BRISC and BRCA1-A complex member 2 (BABAM2) in Homo sapiens [Q9NXR7] (entries 1 to 282 of 565)

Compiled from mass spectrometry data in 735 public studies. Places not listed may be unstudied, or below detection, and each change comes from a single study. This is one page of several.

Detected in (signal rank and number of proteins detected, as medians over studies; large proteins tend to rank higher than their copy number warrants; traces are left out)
  myotubes	no. 580 of 4800 (1 study)
  3D bone model	no. 520 of 3300 (1 study)
  HEK293T cells (Homo sapiens with Severe acute respiratory syndrome coronavirus 2)	no. 1000 of 5200 (1 study)
  NCI-H660 cells	no. 1500 of 9500 (1 study)
  EGI-1 cells	no. 1200 of 5800 (1 study)
  teratoma	no. 1000 of 3400 (1 study)
  prostate cancer cells	no. 1800 of 9600 (1 study)
  PSN1 cells	no. 1800 of 8900 (1 study)
  articular chondrocytes	no. 1600 of 7200 (1 study)
  skin organoid epidermis	no. 1600 of 7100 (1 study)
  blood	no. 1100 of 3400 (1 study)
  SK-MEL-2 cells	no. 1600 of 6600 (1 study)
  skin tumor	no. 1600 of 6500 (1 study)
  CD4+ T cells	no. 1800 of 7700 (3 studies, 1600 to 4300)
  patient-derived tumoroids	no. 1700 of 6600 (1 study)
  VL-17A cells	no. 1700 of 6100 (1 study)
  pancreatic cancer cells	no. 1800 of 7000 (2 studies, 1400 to 2200)
  HMy2.C1R cells	no. 1900 of 7700 (1 study)
  cultured breast cell line	no. 1800 of 6900 (1 study)
  sputum	no. 1100 of 2600 (1 study)
  temporal lobe	no. 1400 of 3800 (1 study)
  OPM-2 cells	no. 2000 of 8100 (1 study)
  AML blasts	no. 1800 of 5800 (2 studies, 1200 to 2300)
  MEG-01 cells	no. 2000 of 7300 (2 studies, 1700 to 2300)
  KM12C cells	no. 2000 of 6800 (1 study)
  KM12 cells	no. 2000 of 6700 (1 study)
  endometrium	no. 1500 of 4000 (1 study)
  HMC3 cells	no. 2200 of 8100 (2 studies, 1800 to 2500)
  occipital cortex	no. 1500 of 3800 (1 study)
  chronic lymphocytic leukemia cells	no. 1500 of 3800 (3 studies, 880 to 1700)
  KM12SM cells	no. 2000 of 6700 (1 study)
  T cells	no. 1500 of 3700 (2 studies, 1300 to 1600)
  telencephalic organoids	no. 1900 of 5900 (1 study)
  CD8+ T cell clones	no. 1300 of 2800 (1 study)
  trophectoderm-like cells	no. 2300 of 8600 (1 study)
  carotid artery	no. 1100 of 2200 (1 study)
  A2780 cells	no. 2100 of 7300 (3 studies, 1800 to 3300)
  microglia	no. 2100 of 7200 (1 study)
  parietal cortex	no. 1500 of 3700 (1 study)
  iPSC-derived endothelial cells	no. 2100 of 6700 (1 study)
  NCI-H2030 cells	no. 1900 of 5600 (2 studies, 1700 to 2100)
  OVSAHO cells	no. 1800 of 5000 (1 study)
  memory T cells	no. 1900 of 5500 (1 study)
  LP-1 cells	no. 2300 of 8100 (1 study)
  A375R cells	no. 1900 of 5600 (1 study)
  Flp-In 293 cells	no. 2300 of 7700 (1 study)
  mobilized peripheral blood CD34+ cells	no. 2400 of 8300 (1 study)
  H441 cells	no. 2300 of 7700 (2 studies, 2000 to 2600)
  diffuse intrinsic pontine glioma cells	no. 1300 of 2600 (1 study)
  iPSC-derived microglia	no. 2100 of 6500 (3 studies, 2000 to 2700)
  peripheral blood leukemia cells	no. 2000 of 5600 (3 studies, 1900 to 2500)
  naive T cells	no. 2000 of 5400 (1 study)
  prostate cancer organoids	no. 2300 of 7100 (1 study)
  glioblastoma cells	no. 2300 of 7200 (3 studies, 2300 to 3900)
  293T cells	no. 2400 of 7600 (1 study)
  leukemic stem/progenitor cells	no. 2400 of 7800 (1 study)
  DAOY cells	no. 2100 of 5900 (2 studies)
  iPSC-derived macrophages	no. 2000 of 5300 (3 studies, 1800 to 2500)
  293T cells (Homo sapiens with Severe acute respiratory syndrome coronavirus 2)	no. 2400 of 7600 (1 study)
  HEK293 Flp-In cells	no. 2500 of 8400 (1 study)
  iPSC-derived neurons	no. 2500 of 8100 (3 studies, 1600 to 2800)
  spleen	no. 1600 of 3200 (1 study)
  glioma stem cells	no. 2300 of 7000 (3 studies, 1500 to 4900)
  heart left ventricle	no. 2100 of 5500 (3 studies, 1600 to 2800)
  QBI-293 cells	no. 2300 of 7000 (1 study)
  induced neurons	no. 2300 of 7000 (4 studies, 1800 to 3300)
  breast	no. 2400 of 7300 (1 study)
  peripheral blood mononuclear cells	no. 2100 of 5700 (4 studies, 820 to 3400)
  sperm	no. 2300 of 6800 (2 studies, 1900 to 2700)
  QH cells	no. 1700 of 3500 (1 study)
  medulloblastoma	no. 2500 of 7700 (2 studies, 2300 to 2700)
  mature monocyte-derived dendritic cells	no. 1800 of 3800 (1 study)
  monocyte-derived mature dendritic cells (Homo sapiens with Human alphaherpesvirus 1)	no. 1800 of 3900 (1 study)
  SH-SY5Y cells	no. 2500 of 7500 (12 studies, middle half 2300 to 3000)
  ovarian tumor	no. 2500 of 7300 (3 studies, 2400 to 3300)
  SK-MEL-147 cells	no. 2600 of 8000 (1 study)
  MV4-11 cells	no. 2400 of 6700 (5 studies, 1800 to 2600)
  IGROV1 cells	no. 2100 of 5200 (1 study)
  synovial fibroblasts	no. 2200 of 6000 (1 study)
  BT-20 cells	no. 1800 of 4000 (1 study)
  U-87 MG cells	no. 2500 of 7400 (3 studies, 1700 to 3600)
  SK-OV-3 cells	no. 2000 of 4900 (2 studies)
  CD4+ CAR-T cells	no. 2100 of 5100 (1 study)
  induced pluripotent stem cells	no. 2600 of 7700 (14 studies, middle half 1800 to 3800)
  CD34+ hematopoietic stem/progenitor cells	no. 2400 of 7000 (1 study)
  liver endothelial cells	no. 2700 of 8400 (1 study)
  mature monocyte-derived dendritic cells (Homo sapiens with human herpesvirus 1)	no. 1800 of 3800 (1 study)
  bone marrow mesenchymal stromal cells	no. 2300 of 5800 (1 study)
  coronary artery endothelial cells	no. 2000 of 4800 (1 study)
  granulosa cells	no. 2100 of 5200 (2 studies, 1800 to 2500)
  aortic endothelial cells	no. 2800 of 8600 (1 study)
  SNU-423 cells	no. 2400 of 6600 (1 study)
  endothelial colony forming cells	no. 2700 of 8300 (1 study)
  H460 cells	no. 2400 of 6500 (1 study)
  medulloblastoma tumor	no. 2700 of 8300 (1 study)
  T24 cells	no. 2700 of 7700 (2 studies, 2600 to 2700)
  ES-2 cells	no. 2100 of 4800 (1 study)
  BLM cells	no. 2700 of 7700 (1 study)
  monocyte-derived mature dendritic cells	no. 1900 of 3900 (1 study)
  cerebellum	no. 1900 of 3900 (1 study)
  IMR-90 cells	no. 2600 of 7500 (1 study)
  hESC-derived organoids	no. 2600 of 7200 (1 study)
  renal proximal tubular epithelial cells	no. 2700 of 7500 (1 study)
  Merkel cell carcinoma xenograft tumor (Homo sapiens with Mus musculus)	no. 3200 of 11000 (1 study)
  cardiac endothelial cells	no. 2800 of 8400 (1 study)
  cholangiocytes	no. 2700 of 7500 (1 study)
  left ventricle myocardium	no. 1600 of 2700 (1 study)
  MDA-MB-415 cells	no. 2000 of 4000 (1 study)
  lung endothelial cells	no. 2800 of 8500 (1 study)
  hTERT RPE-1 cells	no. 2700 of 7800 (2 studies, 2200 to 3300)
  colorectal cancer organoids	no. 2400 of 6300 (2 studies, 2100 to 2800)
  CD8+ T cells	no. 1600 of 2600 (1 study)
  AsPC-1 cells	no. 2300 of 5300 (2 studies, 1900 to 2700)
  renal proximal tubular epithelial cells (Homo sapiens with BK polyomavirus)	no. 2700 of 7500 (1 study)
  MelJuSo cells	no. 2500 of 6700 (1 study)
  HCC1937 cells	no. 2000 of 4100 (1 study)
  gingival fibroblasts (Homo sapiens with Human alphaherpesvirus 1)	no. 2300 of 5200 (1 study)
  kidney endothelial cells	no. 2900 of 8500 (1 study)
  brain endothelial cells	no. 2900 of 8500 (1 study)
  peripheral blood AML blasts	no. 2300 of 5500 (1 study)
  iPSC-derived midbrain progenitor cells	no. 2600 of 6700 (1 study)
  T-REx-293 cells	no. 3000 of 8900 (1 study)
  embryonic stem cells	no. 2700 of 7200 (5 studies, 2600 to 4100)
  RD cells	no. 2800 of 7700 (2 studies, 2400 to 3200)
  AMO-1 cells	no. 2300 of 5300 (1 study)
  MOLM-13 cells	no. 2800 of 7600 (2 studies, 2600 to 2900)
  BJ-5ta cells	no. 2600 of 6400 (1 study)
  A375 cells	no. 2500 of 6000 (12 studies, middle half 2100 to 2900)
  blood outgrowth endothelial cells	no. 2900 of 8300 (1 study)
  CD34+ bone marrow cells	no. 2100 of 4100 (1 study)
  U-937 cells	no. 2500 of 6100 (4 studies, 2000 to 3000)
  cardiac microtissues	no. 1700 of 2800 (1 study)
  intrahepatic cholangiocarcinoma cell lines	no. 1700 of 2700 (1 study)
  SKOV3-IP1 cells	no. 2600 of 6300 (1 study)
  platelets	no. 1900 of 3500 (3 studies, 1400 to 2200)
  Huh7 cells (Homo sapiens with Severe acute respiratory syndrome coronavirus 2)	no. 2800 of 7600 (1 study)
  brain organoids (Homo sapiens with Oropouche virus)	no. 2400 of 5200 (1 study)
  Jurkat cells	no. 2600 of 6500 (13 studies, middle half 2200 to 3700)
  blood platelets	no. 2100 of 4100 (1 study)
  U2OS cells	no. 2600 of 6500 (14 studies, middle half 2400 to 3200)
  iPSC-derived astrocytes (Homo sapiens with JC polyomavirus)	no. 2800 of 7600 (1 study)
  JeKo-1 cells	no. 2400 of 5500 (1 study)
  mesenchymal stem cells	no. 2300 of 5100 (2 studies, 1800 to 2900)
  neutrophils	no. 1800 of 3100 (4 studies, 1300 to 3200)
  LS1034 cells	no. 2900 of 7900 (1 study)
  low-density neutrophils	no. 1800 of 3100 (1 study)
  induced regulatory T cells	no. 1900 of 3500 (1 study)
  LPS141 cells	no. 2700 of 6600 (1 study)
  Huh7 xenograft tumor (Homo sapiens with Mus musculus)	no. 2200 of 4400 (1 study)
  Caco-2 cells	no. 2600 of 6000 (4 studies, 1300 to 3600)
  RCC4 cells	no. 2700 of 6300 (1 study)
  THP-1 cells	no. 2600 of 6100 (8 studies, middle half 1600 to 3700)
  AML cells	no. 2600 of 5800 (4 studies, 2100 to 2900)
  blood neutrophils	no. 2100 of 4100 (5 studies, 1600 to 2500)
  KM12L4a cells	no. 2500 of 5600 (1 study)
  SIG-M5 cells	no. 2600 of 5800 (1 study)
  SK-MEL-28 cells	no. 3500 of 11000 (1 study)
  LS174T cells	no. 2600 of 6000 (1 study)
  lymphoma cell lines	no. 3200 of 9100 (1 study)
  SW620 cells	no. 2900 of 7300 (2 studies)
  low-grade serous ovarian cancer cells	no. 2000 of 3400 (1 study)
  urothelial cells (Homo sapiens with BK polyomavirus)	no. 2900 of 7500 (1 study)
  PC-3 cells	no. 2700 of 6600 (8 studies, middle half 2200 to 3400)
  SW480 cells	no. 3000 of 7900 (5 studies, 2400 to 4600)
  HUVEC	no. 2700 of 6500 (5 studies, 1800 to 3400)
  lentoid bodies	no. 3200 of 8700 (1 study)
  medulla oblongata	no. 1800 of 2900 (1 study)
  A431 cells	no. 2600 of 6200 (4 studies, 1400 to 4000)
  NIH:OVCAR-3 cells	no. 2400 of 4900 (1 study)
  MCF-7 cells	no. 2700 of 6400 (19 studies, middle half 2200 to 3500)
  mammary epithelial and breast cancer cell lines	no. 2200 of 4300 (1 study)
  Ramos cells	no. 2800 of 6600 (3 studies, 1800 to 4500)
  LX-2 cells	no. 2900 of 7300 (2 studies, 2400 to 3400)
  KURAMOCHI cells	no. 2400 of 5100 (1 study)
  HEK293T cells	no. 2600 of 5800 (34 studies, middle half 2300 to 2900)
  SK-N-BE(2) cells	no. 2800 of 6600 (2 studies, 2700 to 2900)
  monocyte-derived mature dendritic cells (Homo sapiens with Human alphaherpesvirus 2)	no. 2100 of 3900 (1 study)
  LS180 cells	no. 3600 of 11000 (1 study)
  bone marrow plasma cells	no. 2400 of 4900 (2 studies, 2000 to 2800)
  myocardium	no. 2600 of 6000 (1 study)
  anterior lens capsule	no. 2500 of 5500 (1 study)
  umbilical vein endothelial cells	no. 2600 of 5900 (2 studies, 2200 to 3100)
  DU145 cells	no. 2700 of 6200 (2 studies, 2400 to 3000)
  iPSC-derived cardiomyocytes	no. 2800 of 6400 (4 studies, 1700 to 3300)
  HEK293A cells	no. 2300 of 4400 (1 study)
  urothelial cells	no. 3000 of 7500 (1 study)
  SaOS-2 cells	no. 2900 of 7000 (1 study)
  CD8+ CAR-T cells	no. 2800 of 6400 (1 study)
  cervical squamous cell carcinoma cells	no. 2800 of 6300 (1 study)
  ME-1 cells	no. 2600 of 5800 (1 study)
  THP-1 macrophages	no. 2600 of 5500 (6 studies, 930 to 3700)
  placenta barrier model	no. 2900 of 7000 (1 study)
  TIG-3 cells	no. 2800 of 6700 (1 study)
  RC-K8 cells	no. 3100 of 7800 (1 study)
  neuroepithelial stem cells	no. 2000 of 3200 (1 study)
  PL-21 cells	no. 2600 of 5700 (1 study)
  thoracic aorta	no. 2900 of 6800 (1 study)
  Kasumi-1 cells	no. 2500 of 5000 (2 studies, 2200 to 2700)
  A549-ACE2 cells	no. 2600 of 5300 (2 studies, 2400 to 2700)
  EA.hy926 cells	no. 3100 of 7900 (2 studies, 2600 to 3600)
  activated CD4+ T cells	no. 2100 of 3400 (1 study)
  brain	no. 2400 of 4700 (3 studies, 1500 to 3600)
  iPSC-derived dopaminergic neurons	no. 3300 of 8800 (1 study)
  colorectal tumor	no. 3500 of 10000 (1 study)
  Patu-T cells	no. 1900 of 2800 (1 study)
  HL-60 cells	no. 2600 of 5500 (2 studies, 1800 to 3400)
  HEL cells	no. 2600 of 5500 (1 study)
  SK-N-BE(2)-C cells	no. 2400 of 4700 (1 study)
  BT-474 cells	no. 3200 of 8000 (2 studies, 2700 to 3700)
  HT-1080 cells	no. 3200 of 8200 (3 studies, 2400 to 3400)
  OE19 cells	no. 2000 of 3200 (1 study)
  cultured adipocytes	no. 2800 of 6000 (1 study)
  MM.1S cells	no. 2700 of 5900 (7 studies, 1900 to 3700)
  regulatory T cells	no. 2000 of 3100 (1 study)
  temporal cortex	no. 2600 of 5300 (1 study)
  hepatocyte spheroids	no. 2000 of 3100 (1 study)
  neural progenitor cells	no. 3100 of 7300 (3 studies, 2500 to 4700)
  1321N1 cells	no. 3700 of 11000 (1 study)
  Mono-Mac-6 cells	no. 2800 of 6000 (1 study)
  A549-ACE2 cells (Homo sapiens with Severe acute respiratory syndrome coronavirus 2)	no. 2700 of 5500 (2 studies, 2600 to 2800)
  HAP1 cells	no. 3000 of 7100 (9 studies, middle half 2500 to 3200)
  intestinal organoid monolayers (Homo sapiens with microbial community)	no. 2900 of 6300 (1 study)
  SK-N-SH cells (Homo sapiens with Severe acute respiratory syndrome coronavirus 2)	no. 2500 of 4600 (1 study)
  HPNE cells	no. 2600 of 4900 (1 study)
  SQ20B cells	no. 2100 of 3200 (1 study)
  conventional CD4+ T cells	no. 2000 of 3000 (1 study)
  MIA PaCa-2 cells	no. 2800 of 6100 (7 studies, 2500 to 3900)
  imBMEP-A cells	no. 2200 of 3500 (1 study)
  MO3.13 cells	no. 2000 of 3200 (1 study)
  cerebral organoids	no. 3000 of 6800 (5 studies, 1600 to 4600)
  jejunal mucosa	no. 2900 of 6400 (1 study)
  OCI-Ly1 cells	no. 3200 of 7900 (1 study)
  NCI-H1975 cells	no. 3200 of 7900 (1 study)
  JJN-3 cells	no. 3400 of 8400 (1 study)
  iPS cells	no. 3100 of 7100 (2 studies, 3000 to 3200)
  lymphoblastoid cells	no. 2200 of 3600 (2 studies, 1900 to 2500)
  skeletal muscle	no. 2400 of 4400 (2 studies, 2100 to 2700)
  dermal fibroblasts	no. 2800 of 5700 (8 studies, middle half 2300 to 3200)
  Hep3B2.1-7 cells	no. 3000 of 6600 (1 study)
  A-498 cells	no. 3200 of 7400 (1 study)
  HEK293 cells	no. 3100 of 6800 (36 studies, middle half 2400 to 3500)
  CD4+CCR6+ T cells	no. 2600 of 5000 (1 study)
  KGN cells	no. 2500 of 4600 (2 studies, 2200 to 2800)
  mature monocyte-derived dendritic cells (Homo sapiens with human herpesvirus 2)	no. 2300 of 3800 (1 study)
  NCI-H929 cells	no. 3400 of 8500 (1 study)
  NCI-H292 cells	no. 2900 of 6000 (1 study)
  pancreatic islets	no. 3100 of 6900 (1 study)
  thymus	no. 2100 of 3100 (1 study)
  cancer-associated fibroblasts	no. 3100 of 6700 (2 studies, 3000 to 3200)
  monocytes	no. 2200 of 3400 (2 studies, 1900 to 2400)
  exocrine pancreas	no. 2900 of 5800 (2 studies, 2800 to 2900)
  HaCaT cells	no. 3400 of 8400 (3 studies, 3200 to 4500)
  monocyte-derived macrophages	no. 2900 of 5800 (4 studies, 2500 to 3700)
  fibroblasts (Homo sapiens with Murine respirovirus)	no. 3200 of 7300 (1 study)
  SeAx cells	no. 2200 of 3500 (1 study)
  LUHMES cells	no. 2600 of 4700 (2 studies, 2400 to 2800)
  A549 cells	no. 3300 of 7300 (18 studies, middle half 2800 to 3600)
  HFFF-TERT fibroblasts (Homo sapiens with human cytomegalovirus)	no. 2900 of 5800 (1 study)
  BE(2)-C cells	no. 3300 of 7400 (1 study)
  ML-2 cells	no. 2900 of 5800 (1 study)
  jejunal enteroids	no. 3100 of 6700 (1 study)
  frontal cortex	no. 2500 of 4100 (3 studies, 2200 to 2600)
  MKL-1 cells (Homo sapiens with Merkel cell polyomavirus)	no. 2400 of 3900 (1 study)
  HFFF2 cells	no. 3100 of 6700 (1 study)
  SKM-1 cells	no. 3000 of 6000 (1 study)
  liver sinusoidal endothelial cells	no. 3200 of 6800 (1 study)
  urinary bladder	no. 2600 of 4600 (1 study)
  iPSC-derived midbrain dopaminergic neurons	no. 3200 of 6800 (2 studies, 2400 to 3900)
  HepG2 cells	no. 3200 of 7000 (16 studies, middle half 2500 to 3800)
  MFM223 and MDA-MB-231 cells	no. 3200 of 6900 (1 study)
  glioblastoma stem cells	no. 2300 of 3400 (1 study)
  stratum corneum	no. 2300 of 3500 (1 study)
  white matter	no. 3200 of 6900 (1 study)
  D283 Med cells	no. 3800 of 9600 (1 study)
  SUM159PT cells	no. 2900 of 5500 (3 studies, 1500 to 3000)
  KMS-34 cells	no. 2600 of 4700 (1 study)
  dental pulp stem cells	no. 2600 of 4400 (1 study)
  OCI-AML3 cells	no. 3000 of 6000 (1 study)
  hematopoietic stem cells	no. 2300 of 3500 (1 study)
  2102Ep cells	no. 2200 of 3200 (1 study)
  head and neck squamous cell carcinoma tumor	no. 3700 of 9200 (1 study)
  peripheral blood leukocytes	no. 2500 of 4100 (1 study)